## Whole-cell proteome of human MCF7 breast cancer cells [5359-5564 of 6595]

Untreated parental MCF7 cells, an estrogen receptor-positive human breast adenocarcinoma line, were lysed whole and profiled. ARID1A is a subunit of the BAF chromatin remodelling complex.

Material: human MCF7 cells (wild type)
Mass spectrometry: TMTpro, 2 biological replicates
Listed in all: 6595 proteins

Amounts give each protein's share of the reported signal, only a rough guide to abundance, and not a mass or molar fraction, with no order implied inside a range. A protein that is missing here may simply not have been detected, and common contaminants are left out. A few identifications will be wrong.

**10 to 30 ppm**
ATP-binding cassette sub-family C member 5 (ABCC5)
Activator of basal transcription 1 (ABT1)
Adhesion G protein-coupled receptor E5 (ADGRE5)
Arf-GAP with GTPase, ANK repeat and PH domain-containing protein 3 (AGAP3)
Agrin (AGRN)
Aldo-keto reductase family 1 member C3 (AKR1C3)
Ankyrin repeat domain-containing protein 18B (ANKRD18B)
Ankyrin repeat and SOCS box protein 6 (ASB6)
Ataxin-7 (ATXN7)
Beta-1,4-glucuronyltransferase 1 (B4GAT1)
B-cell CLL/lymphoma 7 protein family member B (BCL7B)
Bromodomain-containing protein 9 (BRD9)
18S rRNA (guanine-N(7))-methyltransferase (BUD23)
Calcium-binding and coiled-coil domain-containing protein 1 (CALCOCO1)
Guided entry of tail-anchored proteins factor CAMLG (CAMLG)
Calpain-15 (CAPN15)
Caspase recruitment domain-containing protein 14 (CARD14)
Coiled-coil domain-containing protein 9 (CCDC9)
CD99 antigen (CD99)
Cerebellar degeneration-related protein 2-like (CDR2L)
Centromere-associated protein E (CENPE)
Centrosomal protein of 135 kDa (CEP135)
Chromatin target of PRMT1 protein (CHTOP)
Cytosolic iron-sulfur assembly component 2B (CIAO2B)
Protein capicua homolog (CIC)
Cyclin-dependent kinase 2-interacting protein (CINP)
Bis(monoacylglycero)phosphate synthase CLN5 (CLN5)
Cyclic AMP-responsive element-binding protein 1 (CREB1)
CREB-regulated transcription coactivator 3 (CRTC3)
Chondroitin sulfate N-acetylgalactosaminyltransferase 2 (CSGALNACT2)
Cleavage stimulation factor subunit 2 tau variant (CSTF2T)
Serine/threonine-protein kinase DCLK1 (DCLK1)
DCN1-like protein 3 (DCUN1D3)
Diacylglycerol kinase eta (DGKH)
Diacylglycerol kinase theta (DGKQ)
Dehydrodolichyl diphosphate synthase complex subunit DHDDS (DHDDS)
Dehydrogenase/reductase SDR family member 13 (DHRS13)
Probable ATP-dependent RNA helicase DHX34 (DHX34)
DIS3-like exonuclease 1 (DIS3L)
Dynein axonemal heavy chain 10 (DNAH10)
DnaJ homolog subfamily C member 14 (DNAJC14)
Docking protein 1 (DOK1)
Dynein light chain Tctex-type 1 (DYNLT1)
Erythroid differentiation-related factor 1 (EDRF1)
Eukaryotic translation initiation factor 4E-binding protein 1 (EIF4EBP1)
(Bos taurus) similar to Pregnancy zone protein, partial (ENSEMBL:ENSBTAP00000037665)
Ena/VASP-like protein (EVL)
40-kDa huntingtin-associated protein (F8A1)
Constitutive coactivator of PPAR-gamma-like protein 2 (FAM120C)
Protein FAM177A1 (FAM177A1)
Protein FAM193A (FAM193A)
Tumor necrosis factor receptor superfamily member 6 (FAS)
F-box/LRR-repeat protein 12 (FBXL12)
F-box only protein 17 (FBXO17)
F-box only protein 30 (FBXO30)
FERM domain-containing protein 5 (FRMD5)
Gamma-aminobutyric acid receptor-associated protein (GABARAP)
GRIP and coiled-coil domain-containing protein 1 (GCC1)
Gametogenetin-binding protein 2 (GGNBP2)
Glucocorticoid modulatory element-binding protein 2 (GMEB2)
Geminin (GMNN)
N-acetylglucosamine-1-phosphotransferase subunits alpha/beta (GNPTAB)
RAB6-interacting golgin (GORAB)
Glycerophosphocholine phosphodiesterase GPCPD1 (GPCPD1)
GPN-loop GTPase 1 (GPN1)
GSK3B-interacting protein (GSKIP)
General transcription factor 3C polypeptide 6 (GTF3C6)
HAUS augmin-like complex subunit 2 (HAUS2)
Methyltransferase HEMK2 (HEMK2)
BLOC-2 complex member HPS5 (HPS5)
BLOC-2 complex member HPS6 (HPS6)
Heat shock 70 kDa protein 1-like (HSPA1L)
Heat shock 70 kDa protein 6 (HSPA6)
Intraflagellar transport protein 22 homolog (IFT22)
Intraflagellar transport protein 88 homolog (IFT88)
Protein IMPACT (IMPACT)
SOSS complex subunit C (INIP)
Iron-sulfur cluster assembly 1 homolog, mitochondrial (ISCA1)
ER lumen protein-retaining receptor 2 (KDELR2)
Kelch domain-containing protein 8B (KLHDC8B)
Importin subunit alpha-6 (KPNA5)
Leucine-rich repeats and immunoglobulin-like domains protein 1 (LRIG1)
Alpha-mannosidase 2C1 (MAN2C1)
Mitogen-activated protein kinase 9 (MAPK9)
Midkine (MDK)
Enoyl-[acyl-carrier-protein] reductase, mitochondrial (MECR)
Mediator of RNA polymerase II transcription subunit 20 (MED20)
Myocyte-specific enhancer factor 2D (MEF2D)
Ribosome assembly protein METTL17, mitochondrial (METTL17)
MIF4G domain-containing protein (MIF4GD)
Misshapen-like kinase 1 (MINK1)
MOB kinase activator 2 (MOB2)
Large ribosomal subunit protein mL54 (MRPL54)
Myocardin-related transcription factor B (MRTFB)
Microtubule cross-linking factor 1 (MTCL1)
Mitochondrial fission regulator 1-like (MTFR1L)
Phosphatidylinositol-3,5-bisphosphate 3-phosphatase MTMR3 (MTMR3)
Myeloid differentiation primary response protein MyD88 (MYD88)
Myosin-13 (MYH13)
Unconventional myosin-XV (MYO15A)
Unconventional myosin-IXa (MYO9A)
Alpha-N-acetylgalactosaminidase (NAGA)
Probable N-acetyltransferase 14 (NAT14)
Neurobeachin-like protein 1 (NBEAL1)
Nuclear distribution protein nudE homolog 1 (NDE1)
Transcriptional repressor NF-X1 (NFX1)
Glycylpeptide N-tetradecanoyltransferase 2 (NMT2)
NPC intracellular cholesterol transporter 1 (NPC1)
Nuclear receptor subfamily 2 group F member 6 (NR2F6)
Histone-lysine N-methyltransferase, H3 lysine-36 specific (NSD1)
Protein FAN (NSMAF)
E3 SUMO-protein ligase NSE2 (NSMCE2)
OCIA domain-containing protein 1 (OCIAD1)
tRNA N6-adenosine threonylcarbamoyltransferase, mitochondrial (OSGEPL1)
Protein mono-ADP-ribosyltransferase PARP12 (PARP12)
PCNA-associated factor (PCLAF)
Programmed cell death protein 2 (PDCD2)
High affinity cAMP-specific and IBMX-insensitive 3',5'-cyclic phosphodiesterase 8A (PDE8A)
[Pyruvate dehydrogenase (acetyl-transferring)] kinase isozyme 2, mitochondrial (PDK2)
Inactive tyrosine-protein kinase PEAK1 (PEAK1)
Pleckstrin homology-like domain family B member 2 (PHLDB2)
Phosphatidylinositol N-acetylglucosaminyltransferase subunit Q (PIGQ)
Phosphatidylinositol 5-phosphate 4-kinase type-2 beta (PIP4K2B)
Type 2 phosphatidylinositol 4,5-bisphosphate 4-phosphatase (PIP4P2)
PITH domain-containing protein 1 (PITHD1)
Phospholipid phosphatase 2 (PLPP2)
Plexin-A1 (PLXNA1)
Arginine/serine-rich protein PNISR (PNISR)
Calcium-independent phospholipase A2-gamma (PNPLA8)
Protein O-mannose kinase (POMK)
Phosphoribosyltransferase domain-containing protein 1 (PRTFDC1)
Proteasome assembly chaperone 4 (PSMG4)
Peroxidasin homolog (PXDN)
Pyridine nucleotide-disulfide oxidoreductase domain-containing protein 1 (PYROXD1)
R3H domain-containing protein 1 (R3HDM1)
Rab11 family-interacting protein 5 (RAB11FIP5)
RNA-binding protein 4 (RBM4)
RNA-binding protein 7 (RBM7)
Retinol dehydrogenase 13 (RDH13)
Transforming protein RhoA (RHOA)
Ribonuclease H1 (RNASEH1)
Ribosomal protein S6 kinase beta-2 (RPS6KB2)
Ribosomal protein S6 kinase delta-1 (RPS6KC1)
Protein RUFY3 (RUFY3)
RWD domain-containing protein 2B (RWDD2B)
Protein SCO2 homolog, mitochondrial (SCO2)
Short coiled-coil protein (SCOC)
Semaphorin-4C (SEMA4C)
Small EDRK-rich factor 2 (SERF2)
SET domain-containing protein 9 (SETD9)
SH3 domain-binding protein 2 (SH3BP2)
Signal-induced proliferation-associated 1-like protein 3 (SIPA1L3)
Solute carrier family 25 member 36 (SLC25A36)
Sodium/hydrogen exchanger 1 (SLC9A1)
Protein SPT2 homolog (SPTY2D1)
Signal transducer and activator of transcription 5B (STAT5B)
Stromal interaction molecule 2 (STIM2)
Syntaxin-10 (STX10)
Syntaxin-binding protein 4 (STXBP4)
STAGA complex 65 subunit gamma (SUPT7L)
Synaptojanin-1 (SYNJ1)
TAF6-like RNA polymerase II p300/CBP-associated factor-associated factor 65 kDa subunit 6L (TAF6L)
Phosphatidate cytidylyltransferase, mitochondrial (TAMM41)
TBC1 domain family member 22A (TBC1D22A)
Transcriptional enhancer factor TEF-3 (TEAD4)
Cytotoxic granule associated RNA binding protein TIA1 (TIA1)
Mitochondrial import inner membrane translocase subunit Tim17-A (TIMM17A)
TIMELESS-interacting protein (TIPIN)
TLC domain-containing protein 4 (TLCD4)
Transmembrane and coiled-coil domain-containing protein 6 (TMCO6)
Transmembrane protein 168 (TMEM168)
Transmembrane protein 209 (TMEM209)
Transmembrane protein 230 (TMEM230)
Thioredoxin-related transmembrane protein 2 (TMX2)
Trinucleotide repeat-containing gene 18 protein (TNRC18)
Trinucleotide repeat-containing gene 6B protein (TNRC6B)
Tensin-1 (TNS1)
Tumor necrosis factor receptor type 1-associated DEATH domain protein (TRADD)
E3 ubiquitin ligase TRAF3IP2 (TRAF3IP2)
tRNA dimethylallyltransferase (TRIT1)
Tetraspanin-3 (TSPAN3)
U5 small nuclear ribonucleoprotein TSSC4 (TSSC4)
Tetratricopeptide repeat protein 21B (TTC21B)
Gamma-tubulin complex component 5 (TUBGCP5)
Twinkle mtDNA helicase (TWNK)
Thioredoxin-like protein 4B (TXNL4B)
Ubiquitin-conjugating enzyme E2 B (UBE2B)
Ubiquitin-conjugating enzyme E2 H (UBE2H)
E3 ubiquitin-protein ligase E3D (UBE3D)
Ubiquinol-cytochrome c reductase complex assembly factor 4 (UQCC4)
Cytochrome b-c1 complex subunit 8 (UQCRQ)
Ubiquitin carboxyl-terminal hydrolase 16 (USP16)
Ubiquitin carboxyl-terminal hydrolase 22 (USP22)
Ubiquitin carboxyl-terminal hydrolase 4 (USP4)
Protein UXT (UXT)
WD repeat-containing protein 91 (WDR91)
E3 ubiquitin-protein ligase XIAP (XIAP)
Protein YIF1A (YIF1A)
Protein yippee-like 5 (YPEL5)
Zinc finger CCHC domain-containing protein 7 (ZCCHC7)
Zinc finger CCHC domain-containing protein 9 (ZCCHC9)
Zinc finger matrin-type protein 5 (ZMAT5)
Zinc finger protein 592 (ZNF592)
Zinc finger protein 593 (ZNF593)
Zinc finger protein 609 (ZNF609)
E3 ubiquitin-protein ligase ZNRF1 (ZNRF1)